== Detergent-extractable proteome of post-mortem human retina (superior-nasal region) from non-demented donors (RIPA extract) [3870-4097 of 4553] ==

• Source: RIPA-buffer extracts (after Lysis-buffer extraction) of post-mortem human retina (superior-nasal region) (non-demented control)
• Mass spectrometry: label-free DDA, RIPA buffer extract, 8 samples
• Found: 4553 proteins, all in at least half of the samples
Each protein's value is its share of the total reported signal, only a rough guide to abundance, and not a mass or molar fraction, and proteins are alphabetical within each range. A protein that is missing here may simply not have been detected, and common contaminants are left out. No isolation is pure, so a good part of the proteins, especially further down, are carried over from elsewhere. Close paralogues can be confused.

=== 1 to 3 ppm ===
• AASDHPPT L-aminoadipate-semialdehyde dehydrogenase-phosphopantetheinyl transferase
• ABCA7 Phospholipid-transporting ATPase ABCA7
• ABCB1 ATP-dependent translocase ABCB1
• ABCC1 Multidrug resistance-associated protein 1
• ABHD11 sn-1-specific diacylglycerol lipase ABHD11
• ABL2 Tyrosine-protein kinase ABL2
• ACBD7 Acyl-CoA-binding domain-containing protein 7
• ACTC1 Actin, alpha cardiac muscle 1
• ACTR3B Actin-related protein 3B
• ADCYAP1R1 Pituitary adenylate cyclase-activating polypeptide type I receptor
• ADGRA2 Adhesion G protein-coupled receptor A2
• ADGRL1 Adhesion G protein-coupled receptor L1
• AGAP1 Arf-GAP with GTPase, ANK repeat and PH domain-containing protein 1
• AGO2 Protein argonaute-2
• AGPAT5 1-acyl-sn-glycerol-3-phosphate acyltransferase epsilon
• AIMP2 Aminoacyl tRNA synthase complex-interacting multifunctional protein 2
• AKAP7 A-kinase anchor protein 7 isoform gamma
• AKR1B15 Aldo-keto reductase family 1 member B15
• ALG1 Chitobiosyldiphosphodolichol beta-mannosyltransferase
• ANO2 Anoctamin-2
• AP3M2 AP-3 complex subunit mu-2
• ARHGAP32 Rho GTPase-activating protein 32
• ARHGEF12 Rho guanine nucleotide exchange factor 12
• ASPSCR1 Tether containing UBX domain for GLUT4
• AVL9 Late secretory pathway protein AVL9 homolog
• AZGP1 Zinc-alpha-2-glycoprotein
• BMPR2 Bone morphogenetic protein receptor type-2
• BTN2A1 Butyrophilin subfamily 2 member A1
• BTN3A3 Butyrophilin subfamily 3 member A3
• BUD31 Protein BUD31 homolog
• C19orf12 Protein C19orf12
• C1S Complement C1s subcomponent
• C4A Complement C4-A
• C4BPA C4b-binding protein alpha chain
• C9orf40 Uncharacterized protein C9orf40
• CABP1 Calcium-binding protein 1
• CACNA1B Voltage-dependent N-type calcium channel subunit alpha-1B
• CAMKK1 Calcium/calmodulin-dependent protein kinase kinase 1
• CAMKK2 Calcium/calmodulin-dependent protein kinase kinase 2
• CAMP Cathelicidin antimicrobial peptide
• CASP3 Caspase-3
• CCDC43 Coiled-coil domain-containing protein 43
• CCDC9 Coiled-coil domain-containing protein 9
• CD109 CD109 antigen
• CDH10 Cadherin-10
• CDK5 Cyclin-dependent kinase 5
• CHAMP1 Chromosome alignment-maintaining phosphoprotein 1
• CHERP Calcium homeostasis endoplasmic reticulum protein
• CHSY3 Chondroitin sulfate synthase 3
• CLN6 Ceroid-lipofuscinosis neuronal protein 6
• CMTM5 CKLF-like MARVEL transmembrane domain-containing protein 5
• COL4A2 Collagen alpha-2(IV) chain
• COL6A2 Collagen alpha-2(VI) chain
• COL6A3 Collagen alpha-3(VI) chain
• COPRS Coordinator of PRMT5 and differentiation stimulator
• COQ3 Ubiquinone biosynthesis O-methyltransferase, mitochondrial
• COQ6 Ubiquinone biosynthesis monooxygenase COQ6, mitochondrial
• CPVL Probable serine carboxypeptidase CPVL
• CRABP2 Cellular retinoic acid-binding protein 2
• CRACD Capping protein-inhibiting regulator of actin dynamics
• CSK Tyrosine-protein kinase CSK
• CTNNAL1 Alpha-catulin
• CUL1 Cullin-1
• CYFIP2 Cytoplasmic FMR1-interacting protein 2
• CYP4V2 Cytochrome P450 4V2
• CYRIA CYFIP-related Rac1 interactor A
• CYRIB CYFIP-related Rac1 interactor B
• DDHD2 Triacylglycerol hydrolase DDHD2
• DDX42 ATP-dependent RNA helicase DDX42
• DHRS4 Dehydrogenase/reductase SDR family member 4
• DHTKD1 2-oxoadipate dehydrogenase complex component E1
• DNAJC17 DnaJ homolog subfamily C member 17
• DNAJC7 DnaJ homolog subfamily C member 7
• DYSF Dysferlin
• EIF2B1 Translation initiation factor eIF2B subunit alpha
• ELAVL4 ELAV-like protein 4
• EML4 Echinoderm microtubule-associated protein-like 4
• ENOSF1 Mitochondrial enolase superfamily member 1
• EPB42 Protein 4.2
• ERGIC2 Endoplasmic reticulum-Golgi intermediate compartment protein 2
• FBXL20 F-box/LRR-repeat protein 20
• FKBP9 Peptidyl-prolyl cis-trans isomerase FKBP9
• FNTB Protein farnesyltransferase subunit beta
• FOLR1 Folate receptor alpha
• FXR1 RNA-binding protein FXR1
• FXYD7 FXYD domain-containing ion transport regulator 7
• FYN Tyrosine-protein kinase Fyn
• GABARAPL1 Gamma-aminobutyric acid receptor-associated protein-like 1
• GABBR1 Gamma-aminobutyric acid type B receptor subunit 1
• GAPDHS Glyceraldehyde-3-phosphate dehydrogenase, testis-specific
• GATD1 Glutamine amidotransferase-like class 1 domain-containing protein 1
• GDPD2 Glycerophosphoinositol inositolphosphodiesterase GDPD2
• GGA3 ADP-ribosylation factor-binding protein GGA3
• GOLGA2 Golgin subfamily A member 2
• GPR180 Integral membrane protein GPR180
• GPR89B Golgi pH regulator B
• GSK3A Glycogen synthase kinase-3 alpha
• HCN2 Potassium/sodium hyperpolarization-activated cyclic nucleotide-gated channel 2
• HDAC11 Histone deacetylase 11
• HOOK1 Protein Hook homolog 1
• HSD17B7 3-keto-steroid reductase/17-beta-hydroxysteroid dehydrogenase 7
• HSPBP1 Hsp70-binding protein 1
• IL18 Interleukin-18
• ILKAP Integrin-linked kinase-associated serine/threonine phosphatase 2C
• IQSEC1 IQ motif and SEC7 domain-containing protein 1
• ITGAM Integrin alpha-M
• KAZN Kazrin
• KCNA1 Potassium voltage-gated channel subfamily A member 1
• KCNIP4 Kv channel-interacting protein 4
• KIAA1549 UPF0606 protein KIAA1549
• KIF21B Kinesin-like protein KIF21B
• KIT Mast/stem cell growth factor receptor Kit
• KPNA1 Importin subunit alpha-5
• KPNA6 Importin subunit alpha-7
• LBHD1 LBH domain-containing protein 1
• LDAH Lipid droplet-associated hydrolase
• LRP1B Low-density lipoprotein receptor-related protein 1B
• LSM12 Protein LSM12
• LYNX1 Ly-6/neurotoxin-like protein 1
• LYRM9 LYR motif-containing protein 9
• LYSMD2 LysM and putative peptidoglycan-binding domain-containing protein 2
• MAN2A1 Alpha-mannosidase 2
• MAP2K2 Dual specificity mitogen-activated protein kinase kinase 2
• MAPK9 Mitogen-activated protein kinase 9
• MCTS1 Malignant T-cell-amplified sequence 1
• METAP2 Methionine aminopeptidase 2
• MFSD4A Major facilitator superfamily domain-containing protein 4A
• MINDY1 Ubiquitin carboxyl-terminal hydrolase MINDY-1
• MPP4 MAGUK p55 subfamily member 4
• MRPL3 Large ribosomal subunit protein uL3m
• MRPS28 Small ribosomal subunit protein bS1m
• MRPS30 Large ribosomal subunit protein mL65
• MRPS34 Small ribosomal subunit protein mS34
• MYH7 Myosin-7
• NCK2 Cytoplasmic protein NCK2
• NELFA Negative elongation factor A
• NLN Neurolysin, mitochondrial
• NOTCH2 Neurogenic locus notch homolog protein 2
• NUBP1 Cytosolic Fe-S cluster assembly factor NUBP1
• NUDT1 Oxidized purine nucleoside triphosphate hydrolase
• NUDT15 Nucleotide triphosphate diphosphatase NUDT15
• OGFRL1 Opioid growth factor receptor-like protein 1
• OMA1 Metalloendopeptidase OMA1, mitochondrial
• ORMDL3 ORM1-like protein 3
• OSBPL1A Oxysterol-binding protein-related protein 1
• OTUD6B Deubiquitinase OTUD6B
• OXA1L Mitochondrial inner membrane protein OXA1L
• OXLD1 Oxidoreductase-like domain-containing protein 1
• PCM1 Pericentriolar material 1 protein
• PCYT1A Choline-phosphate cytidylyltransferase A
• PDE2A cGMP-dependent 3',5'-cyclic phosphodiesterase
• PELO Protein pelota homolog
• PEX7 Peroxisomal targeting signal 2 receptor
• PLAA Phospholipase A-2-activating protein
• PLAAT3 Phospholipase A and acyltransferase 3
• PLIN1 Perilipin-1
• PMVK Phosphomevalonate kinase
• PNPLA6 Patatin-like phospholipase domain-containing protein 6
• PNPT1 Polyribonucleotide nucleotidyltransferase 1, mitochondrial
• POFUT2 GDP-fucose protein O-fucosyltransferase 2
• POGLUT3 Protein O-glucosyltransferase 3
• POLR2D DNA-directed RNA polymerase II subunit RPB4
• POLR2H DNA-directed RNA polymerases I, II, and III subunit RPABC3
• POTEJ POTE ankyrin domain family member J
• PPM1G Protein phosphatase 1G
• PRRC1 Protein PRRC1
• PRRT3 Proline-rich transmembrane protein 3
• PSMB10 Proteasome subunit beta type-10
• PSMF1 Proteasome inhibitor PI31 subunit
• PTPMT1 Phosphatidylglycerophosphatase and protein-tyrosine phosphatase 1
• PTPRC Receptor-type tyrosine-protein phosphatase C
• RAB11FIP5 Rab11 family-interacting protein 5
• RAB32 Ras-related protein Rab-32
• RAB39B Ras-related protein Rab-39B
• RAB3B Ras-related protein Rab-3B
• RAB3GAP2 Rab3 GTPase-activating protein non-catalytic subunit
• RBSN Rabenosyn-5
• RPP25 Ribonuclease P protein subunit p25
• RTL8A Retrotransposon Gag-like protein 8A
• SAMD14 Sterile alpha motif domain-containing protein 14
• SART1 U4/U6.U5 tri-snRNP-associated protein 1
• SDC4 Syndecan-4
• SDE2 Splicing regulator SDE2
• SEC61A2 Protein transport protein Sec61 subunit alpha isoform 2
• SELENOF Selenoprotein F
• SEMA4B Semaphorin-4B
• SERPIND1 Heparin cofactor 2
• SERPINI1 Neuroserpin
• SGPL1 Sphingosine-1-phosphate lyase 1
• SIRPB1 Signal-regulatory protein beta-1
• SLC20A2 Sodium-dependent phosphate transporter 2
• SLC2A12 Solute carrier family 2, facilitated glucose transporter member 12
• SLC4A2 Anion exchange protein 2
• SMCO3 Single-pass membrane and coiled-coil domain-containing protein 3
• SORBS3 Vinexin
• STAT3 Signal transducer and activator of transcription 3
• STK24 Serine/threonine-protein kinase 24
• STRN4 Striatin-4
• STX5 Syntaxin-5
• SUN1 SUN domain-containing protein 1
• SUPT5H Transcription elongation factor SPT5
• SVOP Synaptic vesicle 2-related protein
• SWAP70 Switch-associated protein 70
• SYT2 Synaptotagmin-2
• TAF10 Transcription initiation factor TFIID subunit 10
• TAF15 TATA-binding protein-associated factor 2N
• TATDN3 Deoxyribonuclease TATDN3
• TDRD7 Tudor domain-containing protein 7
• TEX2 Testis-expressed protein 2
• THEMIS Protein THEMIS
• THOC6 THO complex subunit 6
• TMEM175 Endosomal/lysosomal proton channel TMEM175
• TMEM221 Transmembrane protein 221
• TNXB Tenascin-X
• TOX4 TOX high mobility group box family member 4
• TPK1 Thiamine pyrophosphokinase 1
• TRAPPC12 Trafficking protein particle complex subunit 12
• TRIM36 E3 ubiquitin-protein ligase TRIM36
• TRMT61A tRNA (adenine(58)-N(1))-methyltransferase catalytic subunit TRMT61A
• TTC19 Tetratricopeptide repeat protein 19, mitochondrial
• TTC9 Tetratricopeptide repeat protein 9A
• UBE2A Ubiquitin-conjugating enzyme E2 A
• UBE4B Ubiquitin conjugation factor E4 B
• VAMP5 Vesicle-associated membrane protein 5
• VRK1 Serine/threonine-protein kinase VRK1
• WDR82 WD repeat-containing protein 82
• WLS Protein wntless homolog
• ZFYVE27 Protrudin